# Filamin-A (I79_021027), Cricetulus griseus

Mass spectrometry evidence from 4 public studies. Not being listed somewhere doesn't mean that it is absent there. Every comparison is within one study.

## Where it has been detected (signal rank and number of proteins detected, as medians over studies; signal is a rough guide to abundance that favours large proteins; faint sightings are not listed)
CHO-K1 cells | no. 12 of 4400 (3 studies, 6 to 160)
CHO-K1GS cells | no. 16 of 4700 (1 study)

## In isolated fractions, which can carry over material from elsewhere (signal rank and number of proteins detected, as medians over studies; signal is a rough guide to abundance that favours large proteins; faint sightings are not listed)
CHO cells, culture medium | no. 140 of 1400 (1 study)